## LYS12 (Homoisocitrate dehydrogenase, mitochondrial), Saccharomyces cerevisiae

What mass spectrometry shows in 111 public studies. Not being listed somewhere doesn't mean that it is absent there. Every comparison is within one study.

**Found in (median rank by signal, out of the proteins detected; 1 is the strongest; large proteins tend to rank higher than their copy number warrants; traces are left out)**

• cultured cells — rank 360 of 2800 (93 studies, middle half 210 to 470)
• colonies — rank 630 of 2500 (1 study)
• meiotic cells — rank 720 of 2600 (1 study)
• yeast bread (Triticum aestivum with Saccharomyces cerevisiae) — rank 660 of 1400 (1 study)

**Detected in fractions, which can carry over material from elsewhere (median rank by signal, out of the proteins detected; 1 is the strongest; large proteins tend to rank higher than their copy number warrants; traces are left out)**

• cultured cells, carbonate-washed membranes — rank 75 of 2900 (1 study)
• cultured cells, mitochondria — rank 110 of 2600 (7 studies, 40 to 220)
• cultured cells, 3,000 g pellet — rank 190 of 3900 (1 study)
• cultured cells, 1,000 g pellet — rank 230 of 3900 (1 study)
• cultured cells, crude membranes — rank 240 of 3500 (1 study)
• cultured cells, vacuoles — rank 220 of 2000 (2 studies, 160 to 270)
• cultured cells, ER membranes, Elo3 immunoisolation — rank 300 of 2100 (1 study)
• cultured cells, ER membranes, Rtn1 immunoisolation — rank 310 of 1600 (1 study)
• cultured cells, 6,000 g pellet — rank 560 of 4000 (1 study)
• cultured cells, nucleus — rank 530 of 3400 (2 studies, 380 to 670)
• cultured cells, soluble fraction — rank 520 of 2700 (2 studies, 400 to 650)
• cultured cells, insoluble fraction — rank 590 of 3000 (2 studies, 540 to 640)
• cultured cells, vacuolar membrane — rank 660 of 2600 (1 study)
• cultured cells, chromatin — rank 1000 of 4300 (2 studies, 880 to 1100)

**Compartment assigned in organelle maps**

• mitochondrion — yeast cells

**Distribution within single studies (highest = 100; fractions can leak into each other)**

• fractions of cultured cells: carbonate-washed membranes 100, ER membranes, Rtn1 immunoisolation 72, whole 59, crude membranes 47
• fractions of cultured cells: 3,000 g pellet 100, 1,000 g pellet 78, 6,000 g pellet 23, 12,000 g pellet 1, down to cytosol 1

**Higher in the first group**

• Saccharomyces cerevisiae yeast cells in beer fermentation; 24 h vs start of fermentation: 2.9× (n=2)
• chromatin fraction of alpha-factor G1-arrested Saccharomyces cerevisiae cells; Zeocin vs untreated, in wild-type cells: 1.6× (n=3)
• clarified lysate of Saccharomyces cerevisiae BY4742 cells from log-phase culture; desiccated and rehydrated soluble fraction vs total lysate: 2.5× (n=3)

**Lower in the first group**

• sucrose gradient fractions of formaldehyde-crosslinked cytoplasmic extracts from Saccharomyces cerevisiae BY4741 cells; 0.45 mM H2O2 (15 min) vs untreated, monosome fraction: 2.3× (n=4)
• sucrose gradient fractions of formaldehyde-crosslinked cytoplasmic extracts from Saccharomyces cerevisiae BY4741 cells; 10 mM 3-AT (15 min) vs untreated, monosome fraction: 1.8× (n=4)
• Saccharomyces cerevisiae BY4741 yeast cells; spe1 deletion vs wild type, both under 6 h nitrogen starvation: 2.1× (n=4)
• whole cells of Saccharomyces cerevisiae strain BY4741; oleate vs glucose as carbon source: 1.8× (n=4)
• mitochondria isolated from Saccharomyces cerevisiae YPH499 cells; 37 °C vs 23 °C in wild type: 1.6× (n=4)

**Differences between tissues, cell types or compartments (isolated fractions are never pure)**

• high-speed sedimentation fractions of cross-linked lysate of Saccharomyces cerevisiae cells expressing Myc-tagged Tpk3; pellet vs supernatant fraction, unstressed: 14× lower (n=3)
• Saccharomyces cerevisiae cells expressing Elo3 bait grown in SCD complete medium; Elo3-isolated ER membranes vs whole cell lysate: 1.6× higher (n=3)
• Saccharomyces cerevisiae cells expressing Rtn1 bait grown in SCD complete medium; Rtn1-isolated ER membranes vs whole cell lysate: 2.1× higher (n=3)